# Candida albicans QCR7 Cytochrome b-c1 complex subunit 7, mitochondrial

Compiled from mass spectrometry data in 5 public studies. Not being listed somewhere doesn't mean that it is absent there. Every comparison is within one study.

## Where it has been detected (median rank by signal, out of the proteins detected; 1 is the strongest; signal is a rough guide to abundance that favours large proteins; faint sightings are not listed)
* cultured cells | no. 470 of 3600 (3 studies, 200 to 500)
* bone marrow-derived macrophages (Mus musculus with Candida albicans) | no. 970 of 9300 (1 study)

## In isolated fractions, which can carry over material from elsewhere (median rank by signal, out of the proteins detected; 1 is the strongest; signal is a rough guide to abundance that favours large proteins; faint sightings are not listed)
* cultured cells, mitochondria | no. 100 of 2000 (1 study)